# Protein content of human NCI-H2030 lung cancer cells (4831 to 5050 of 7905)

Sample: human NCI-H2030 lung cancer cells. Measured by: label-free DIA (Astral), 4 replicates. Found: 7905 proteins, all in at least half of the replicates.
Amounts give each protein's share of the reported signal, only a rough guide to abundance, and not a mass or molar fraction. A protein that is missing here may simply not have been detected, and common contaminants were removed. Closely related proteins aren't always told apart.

Histone-lysine N-methyltransferase 2D (KMT2D) [O14686]: 11 ppm; Ubiquitin-conjugating enzyme E2 E2 (UBE2E2) [Q96LR5]: 11 ppm; Protein Njmu-R1 (C17orf75) [Q9HAS0]: 11 ppm; Vacuole membrane protein 1 (VMP1) [Q96GC9]: 11 ppm; TBC1 domain family member 23 (TBC1D23) [Q9NUY8]: 11 ppm; VWFA and cache domain-containing protein 1 (CACHD1) [Q5VU97]: 11 ppm; HEAT repeat-containing protein 5B (HEATR5B) [Q9P2D3]: 11 ppm; Cytoplasmic tRNA 2-thiolation protein 1 (CTU1) [Q7Z7A3]: 11 ppm; High affinity copper uptake protein 1 (SLC31A1) [O15431]: 11 ppm; RNA ligase 1 (RLIG1) [Q8N999]: 11 ppm; Band 4.1-like protein 1 (EPB41L1) [Q9H4G0]: 11 ppm; Alpha-N-acetylglucosaminidase (NAGLU) [P54802]: 11 ppm; Probable helicase senataxin (SETX) [Q7Z333]: 11 ppm; E3 SUMO-protein ligase CBX4 (CBX4) [O00257]: 11 ppm; Centrosomal protein of 85 kDa (CEP85) [Q6P2H3]: 11 ppm; Junction plakoglobin (JUP) [P14923]: 11 ppm; Phosphatidylinositol 4-kinase beta (PI4KB) [Q9UBF8]: 11 ppm; 18S rRNA aminocarboxypropyltransferase (TSR3) [Q9UJK0]: 11 ppm; Ubiquitin-conjugating enzyme E2 variant 3 (UEVLD) [Q8IX04]: 11 ppm.
Agrin (AGRN) [O00468]: 11 ppm; Calcium uptake protein 1, mitochondrial (MICU1) [Q9BPX6]: 11 ppm; Methionine synthase (MTR) [Q99707]: 11 ppm; Dual specificity protein kinase CLK1 (CLK1) [P49759]: 11 ppm; Integrator complex subunit 10 (INTS10) [Q9NVR2]: 11 ppm; BLOC-1-related complex subunit 6 (BORCS6) [Q96GS4]: 11 ppm; Creatine kinase B-type (CKB) [P12277]: 11 ppm; Muscleblind-like protein 1 (MBNL1) [Q9NR56]: 11 ppm; Exonuclease 1 (EXO1) [Q9UQ84]: 11 ppm; Tissue factor pathway inhibitor (TFPI) [P10646]: 11 ppm; Mothers against decapentaplegic homolog 5 (SMAD5/SMAD1) [Q99717]: 11 ppm; DnaJ homolog subfamily C member 16 (DNAJC16) [Q9Y2G8]: 11 ppm; GH3 domain-containing protein (GHDC) [Q8N2G8]: 11 ppm; Rho guanine nucleotide exchange factor 17 (ARHGEF17) [Q96PE2]: 11 ppm; DNA-directed RNA polymerase III subunit RPC7 (POLR3G) [O15318]: 11 ppm; Sorting nexin-24 (SNX24) [Q9Y343]: 11 ppm; CCR4-NOT transcription complex subunit 4 (CNOT4) [O95628]: 11 ppm; Protein kinase C alpha type (PRKCA) [P17252]: 11 ppm; Helicase SRCAP (SRCAP) [Q6ZRS2]: 11 ppm.
tRNA (32-2'-O)-methyltransferase regulator THADA (THADA) [Q6YHU6]: 11 ppm; Zinc finger HIT domain-containing protein 2 (ZNHIT2) [Q9UHR6]: 11 ppm; Ribosomal protein S6 kinase alpha-5 (RPS6KA5) [O75582]: 11 ppm; OTU domain-containing protein 7B (OTUD7B) [Q6GQQ9]: 11 ppm; Apoptotic protease-activating factor 1 (APAF1) [O14727]: 11 ppm; Hypoxia-inducible factor 1-alpha inhibitor (HIF1AN) [Q9NWT6]: 11 ppm; Brefeldin A-inhibited guanine nucleotide-exchange protein 3 (ARFGEF3) [Q5TH69]: 11 ppm; Protein zwilch homolog (ZWILCH) [Q9H900]: 11 ppm; Rho GTPase-activating protein 8 (ARHGAP8) [P85298]: 11 ppm; Ras-related protein Rab-4A (RAB4A) [P20338]: 11 ppm; Acylphosphatase-2 (ACYP2) [P14621]: 11 ppm; Stromal membrane-associated protein 2 (SMAP2) [Q8WU79]: 11 ppm; Guanine nucleotide-binding protein G(q) subunit alpha (GNAQ) [P50148]: 11 ppm; Glutamine and serine-rich protein 1 (QSER1) [Q2KHR3]: 11 ppm; Receptor expression-enhancing protein 4 (REEP4) [Q9H6H4]: 11 ppm; Tyrosine-protein phosphatase non-receptor type 3 (PTPN3) [P26045]: 11 ppm; Probable RNA-binding protein 23 (RBM23) [Q86U06]: 11 ppm; Choline/ethanolamine transporter FLVCR1 (FLVCR1) [Q9Y5Y0]: 11 ppm; Liprin-alpha-3 (PPFIA3) [O75145]: 11 ppm.
DNA repair endonuclease XPF (ERCC4) [Q92889]: 11 ppm; Baculoviral IAP repeat-containing protein 2 (BIRC2) [Q13490]: 11 ppm; Uncharacterized protein C6orf47 (C6orf47) [O95873]: 11 ppm; Large ribosomal subunit protein mL43 (MRPL43) [Q8N983]: 11 ppm; BCL2/adenovirus E1B 19 kDa protein-interacting protein 3 (BNIP3) [Q12983]: 11 ppm; Mitochondrial potassium channel ATP-binding subunit (ABCB8) [Q9NUT2]: 11 ppm; Terminal uridylyltransferase 7 (TUT7) [Q5VYS8]: 11 ppm; Transformation/transcription domain-associated protein (TRRAP) [Q9Y4A5]: 11 ppm; Set1/Ash2 histone methyltransferase complex subunit ASH2 (ASH2L) [Q9UBL3]: 11 ppm; Alpha-1,2-mannosyltransferase ALG9 (ALG9) [Q9H6U8]: 11 ppm; Adenylyltransferase and sulfurtransferase MOCS3 (MOCS3) [O95396]: 11 ppm; Gamma-tubulin complex component 5 (TUBGCP5) [Q96RT8]: 11 ppm; Coiled-coil-helix-coiled-coil-helix domain-containing protein 5 (CHCHD5) [Q9BSY4]: 11 ppm; Microtubule-associated protein 1B (MAP1B) [P46821]: 11 ppm; WW domain-containing transcription regulator protein 1 (WWTR1) [Q9GZV5]: 11 ppm; Folliculin (FLCN) [Q8NFG4]: 11 ppm; Presenilin-1 (PSEN1) [P49768]: 11 ppm; Bifunctional polynucleotide phosphatase/kinase (PNKP) [Q96T60]: 11 ppm; Cell death regulator Aven (AVEN) [Q9NQS1]: 11 ppm.
Transmembrane protein with metallophosphoesterase domain (TMPPE) [Q6ZT21]: 11 ppm; Ribosome assembly protein METTL17, mitochondrial (METTL17) [Q9H7H0]: 11 ppm; Piezo-type mechanosensitive ion channel component 1 (PIEZO1) [Q92508]: 11 ppm; Glutamine amidotransferase-like class 1 domain-containing protein 1 (GATD1) [Q8NB37]: 11 ppm; Polycomb group RING finger protein 6 (PCGF6) [Q9BYE7]: 11 ppm; Transcription intermediary factor 1-alpha (TRIM24) [O15164]: 11 ppm; BTB/POZ domain-containing protein KCTD5 (KCTD5) [Q9NXV2]: 11 ppm; Signal transducer and activator of transcription 5B (STAT5B) [P51692]: 11 ppm; R3H and coiled-coil domain-containing protein 1 (R3HCC1) [Q9Y3T6]: 11 ppm; Ras-related protein Rap-2c (RAP2C) [Q9Y3L5]: 11 ppm; Low-density lipoprotein receptor-related protein 10 (LRP10) [Q7Z4F1]: 11 ppm; Folylpolyglutamate synthase, mitochondrial (FPGS) [Q05932]: 11 ppm; (3R)-3-hydroxyacyl-CoA dehydrogenase (HSD17B8) [Q92506]: 11 ppm; Mediator of RNA polymerase II transcription subunit 16 (MED16) [Q9Y2X0]: 11 ppm; Oxysterol-binding protein-related protein 6 (OSBPL6) [Q9BZF3]: 11 ppm; Protein-lysine N-methyltransferase SMYD4 (SMYD4) [Q8IYR2]: 11 ppm; Double-stranded RNA-specific adenosine deaminase (ADAR) [P55265]: 11 ppm; Zinc finger protein 281 (ZNF281) [Q9Y2X9]: 11 ppm; Histone lysine demethylase PHF8 (PHF8) [Q9UPP1]: 11 ppm.
Lysosomal dipeptide transporter MFSD1 (MFSD1) [Q9H3U5]: 11 ppm; Histone-lysine N-methyltransferase EHMT1 (EHMT1) [Q9H9B1]: 11 ppm; D-aminoacyl-tRNA deacylase 1 (DTD1) [Q8TEA8]: 11 ppm; Rho guanine nucleotide exchange factor 11 (ARHGEF11) [O15085]: 11 ppm; UPF0606 protein KIAA1549 (KIAA1549) [Q9HCM3]: 11 ppm; Exopolyphosphatase PRUNE1 (PRUNE1) [Q86TP1]: 11 ppm; CUE domain-containing protein 2 (CUEDC2) [Q9H467]: 11 ppm; 5-taurinomethyluridine-[tRNA] synthase subunit MTO1, mitochondrial (MTO1) [Q9Y2Z2]: 11 ppm; Nostrin (NOSTRIN) [Q8IVI9]: 11 ppm; DNA repair protein RAD51 homolog 3 (RAD51C) [O43502]: 11 ppm; Inositol 1,4,5-trisphosphate-gated calcium channel ITPR1 (ITPR1) [Q14643]: 11 ppm; Thioredoxin reductase-like selenoprotein T (SELENOT) [P62341]: 11 ppm; Tetratricopeptide repeat protein 38 (TTC38) [Q5R3I4]: 11 ppm; Starch-binding domain-containing protein 1 (STBD1) [O95210]: 11 ppm; Volume-regulated anion channel subunit LRRC8A (LRRC8A) [Q8IWT6]: 11 ppm; HAUS augmin-like complex subunit 8 (HAUS8) [Q9BT25]: 11 ppm; WD repeat domain phosphoinositide-interacting protein 2 (WIPI2) [Q9Y4P8]: 11 ppm; Kinesin-like protein KIF14 (KIF14) [Q15058]: 11 ppm; Pleckstrin homology-like domain family A member 2 (PHLDA2) [Q53GA4]: 11 ppm.
Rho GTPase-activating protein 27 (ARHGAP27) [Q6ZUM4]: 11 ppm; Endoribonuclease YbeY (YBEY) [P58557]: 11 ppm; Activating transcription factor 7-interacting protein 1 (ATF7IP) [Q6VMQ6]: 11 ppm; Centriolar coiled-coil protein of 110 kDa (CCP110) [O43303]: 11 ppm; Caspase-7 (CASP7) [P55210]: 11 ppm; Zinc finger HIT domain-containing protein 3 (ZNHIT3) [Q15649]: 11 ppm; INO80 complex subunit E (INO80E) [Q8NBZ0]: 11 ppm; NAD-dependent protein deacetylase sirtuin-2 (SIRT2) [Q8IXJ6]: 10 ppm; DNA ligase 4 (LIG4) [P49917]: 10 ppm; Ceramide-1-phosphate transfer protein (CPTP) [Q5TA50]: 10 ppm; Conserved oligomeric Golgi complex subunit 1 (COG1) [Q8WTW3]: 10 ppm; AP-4 complex subunit epsilon-1 (AP4E1) [Q9UPM8]: 10 ppm; Hsp90 co-chaperone Cdc37-like 1 (CDC37L1) [Q7L3B6]: 10 ppm; Phosphatidylinositol-3,5-bisphosphate 3-phosphatase MTMR6 (MTMR6) [Q9Y217]: 10 ppm; [Pyruvate dehydrogenase (acetyl-transferring)] kinase isozyme 3, mitochondrial (PDK3) [Q15120]: 10 ppm; CLK4-associating serine/arginine rich protein (CLASRP) [Q8N2M8]: 10 ppm; Cyclic AMP-dependent transcription factor ATF-7 (ATF7) [P17544]: 10 ppm; Ribonuclease H2 subunit C (RNASEH2C) [Q8TDP1]: 10 ppm; CDKN2A-interacting protein (CDKN2AIP) [Q9NXV6]: 10 ppm.
Acetyl-coenzyme A transporter 1 (SLC33A1) [O00400]: 10 ppm; Nonsense-mediated mRNA decay factor SMG9 (SMG9) [Q9H0W8]: 10 ppm; Inositol hexakisphosphate and diphosphoinositol-pentakisphosphate kinase 2 (PPIP5K2) [O43314]: 10 ppm; E3 ubiquitin-protein ligase Praja-2 (PJA2) [O43164]: 10 ppm; Zinc finger FYVE domain-containing protein 21 (ZFYVE21) [Q9BQ24]: 10 ppm; Methyl-CpG-binding domain protein 4 (MBD4) [O95243]: 10 ppm; Diphthine--ammonia ligase (DPH6) [Q7L8W6]: 10 ppm; ATP-dependent DNA helicase DDX31 (DDX31) [Q9H8H2]: 10 ppm; Genetic suppressor element 1 (GSE1) [Q14687]: 10 ppm; Apoptosis-stimulating of p53 protein 2 (TP53BP2) [Q13625]: 10 ppm; Vitamin K-dependent gamma-carboxylase (GGCX) [P38435]: 10 ppm; Kinesin-like protein KIF1C (KIF1C) [O43896]: 10 ppm; Rab proteins geranylgeranyltransferase component A 2 (CHML) [P26374]: 10 ppm; Aftiphilin (AFTPH) [Q6ULP2]: 10 ppm; Interleukin-1 receptor-associated kinase 1 (IRAK1) [P51617]: 10 ppm; Proton-coupled zinc antiporter SLC30A5 (SLC30A5) [Q8TAD4]: 10 ppm; Heat shock 70 kDa protein 12A (HSPA12A) [O43301]: 10 ppm; Type 2 phosphatidylinositol 4,5-bisphosphate 4-phosphatase (PIP4P2) [Q8N4L2]: 10 ppm; Keratinocyte-associated transmembrane protein 2 (KCT2) [Q8NC54]: 10 ppm.
Centrosomal protein of 76 kDa (CEP76) [Q8TAP6]: 10 ppm; Complex I intermediate-associated protein 30, mitochondrial (NDUFAF1) [Q9Y375]: 10 ppm; Protein phosphatase EYA4 (EYA4) [O95677]: 10 ppm; Transforming acidic coiled-coil-containing protein 1 (TACC1) [O75410]: 10 ppm; Volume-regulated anion channel subunit LRRC8E (LRRC8E) [Q6NSJ5]: 10 ppm; Lysosomal acid lipase/cholesteryl ester hydrolase (LIPA) [P38571]: 10 ppm; FAD-linked sulfhydryl oxidase ALR (GFER) [P55789]: 10 ppm; Autophagy-related protein 101 (ATG101) [Q9BSB4]: 10 ppm; Caspase-9 (CASP9) [P55211]: 10 ppm; NmrA-like family domain-containing protein 1 (NMRAL1) [Q9HBL8]: 10 ppm; Protein TASOR 2 (TASOR2) [Q5VWN6]: 10 ppm; Phosphatidylinositol-3-phosphate phosphatase MTMR1 (MTMR1) [Q13613]: 10 ppm; All trans-polyprenyl-diphosphate synthase PDSS1 (PDSS1) [Q5T2R2]: 10 ppm; DENN domain-containing protein 4C (DENND4C) [Q5VZ89]: 10 ppm; Histone deacetylase complex subunit SAP130 (SAP130) [Q9H0E3]: 10 ppm; Ral GTPase-activating protein subunit alpha-1 (RALGAPA1) [Q6GYQ0]: 10 ppm; Mitochondrial Rho GTPase 1 (RHOT1) [Q8IXI2]: 10 ppm; Protein FAM210A (FAM210A) [Q96ND0]: 10 ppm; DENN domain-containing protein 5B (DENND5B) [Q6ZUT9]: 10 ppm.
BTB/POZ domain-containing adapter for CUL3-mediated RhoA degradation protein 3 (KCTD10) [Q9H3F6]: 10 ppm; EEF1A lysine methyltransferase 4 (EEF1AKMT4/EEF1AKMT4-ECE2) [P0DPD7]: 10 ppm; Mitochondrial assembly of ribosomal large subunit protein 1 (MALSU1) [Q96EH3]: 10 ppm; [F-actin]-monooxygenase MICAL3 (MICAL3) [Q7RTP6]: 10 ppm; Gamma-tubulin complex component 4 (TUBGCP4) [Q9UGJ1]: 10 ppm; Dysbindin (DTNBP1) [Q96EV8]: 10 ppm; ADP-ribose glycohydrolase MACROD1 (MACROD1) [Q9BQ69]: 10 ppm; Protein Hook homolog 2 (HOOK2) [Q96ED9]: 10 ppm; BTB/POZ domain-containing protein KCTD3 (KCTD3) [Q9Y597]: 10 ppm; Transcription initiation factor IIA subunit 1 (GTF2A1) [P52655]: 10 ppm; WD repeat-containing protein 54 (WDR54) [Q9H977]: 10 ppm; Rab5 GDP/GTP exchange factor (RABGEF1) [Q9UJ41]: 10 ppm; Phosphatidylinositol 4-phosphate 3-kinase C2 domain-containing subunit alpha (PIK3C2A) [O00443]: 10 ppm; Mitochondrial inner membrane m-AAA protease component paraplegin (SPG7) [Q9UQ90]: 10 ppm; Echinoderm microtubule-associated protein-like 1 (EML1) [O00423]: 10 ppm; UDP-glucuronic acid decarboxylase 1 (UXS1) [Q8NBZ7]: 10 ppm; Isochorismatase domain-containing protein 2 (ISOC2) [Q96AB3]: 10 ppm; DnaJ homolog subfamily C member 12 (DNAJC12) [Q9UKB3]: 10 ppm; Taperin (TPRN) [Q4KMQ1]: 10 ppm.
Acyl-coenzyme A thioesterase MBLAC2 (MBLAC2) [Q68D91]: 10 ppm; Cell cycle checkpoint protein RAD1 (RAD1) [O60671]: 10 ppm; Epsin-3 (EPN3) [Q9H201]: 10 ppm; Nuclear receptor coactivator 3 (NCOA3) [Q9Y6Q9]: 10 ppm; Ribosomal protein S6 kinase beta-1 (RPS6KB1) [P23443]: 10 ppm; Swi5-dependent recombination DNA repair protein 1 homolog (SFR1) [Q86XK3]: 10 ppm; Solute carrier family 25 member 16 (SLC25A16) [P16260]: 10 ppm; SH3 domain-binding protein 5-like (SH3BP5L) [Q7L8J4]: 10 ppm; RNA 3'-terminal phosphate cyclase (RTCA) [O00442]: 10 ppm; Tetraspanin-13 (TSPAN13) [O95857]: 10 ppm; Serine/threonine-protein kinase Nek3 (NEK3) [P51956]: 10 ppm; Pleckstrin homology domain-containing family F member 1 (PLEKHF1) [Q96S99]: 10 ppm; Kinesin-associated protein 3 (KIFAP3) [Q92845]: 10 ppm; RUN and FYVE domain-containing protein 2 (RUFY2) [Q8WXA3]: 10 ppm; Serine/threonine-protein kinase ATR (ATR) [Q13535]: 10 ppm; Zinc finger SWIM domain-containing protein 8 (ZSWIM8) [A7E2V4]: 10 ppm; GrpE protein homolog 2, mitochondrial (GRPEL2) [Q8TAA5]: 10 ppm; Proline and serine-rich protein 2 (PROSER2) [Q86WR7]: 10 ppm; Telomerase-binding protein EST1A (SMG6) [Q86US8]: 10 ppm.
von Willebrand factor A domain-containing protein 5A (VWA5A) [O00534]: 10 ppm; Mitotic checkpoint serine/threonine-protein kinase BUB1 (BUB1) [O43683]: 10 ppm; Vang-like protein 1 (VANGL1) [Q8TAA9]: 10 ppm; Iron-sulfur cluster co-chaperone protein HscB (HSCB) [Q8IWL3]: 10 ppm; Histone-lysine N-methyltransferase NSD3 (NSD3) [Q9BZ95]: 10 ppm; DIS3-like exonuclease 2 (DIS3L2) [Q8IYB7]: 10 ppm; Tetratricopeptide repeat protein 5 (TTC5) [Q8N0Z6]: 10 ppm; Proline-rich protein 11 (PRR11) [Q96HE9]: 10 ppm; 3-phosphoinositide-dependent protein kinase 1 (PDPK1/PDPK2P) [O15530]: 10 ppm; TBC1 domain family member 24 (TBC1D24) [Q9ULP9]: 9.9 ppm; S-phase kinase-associated protein 2 (SKP2) [Q13309]: 9.9 ppm.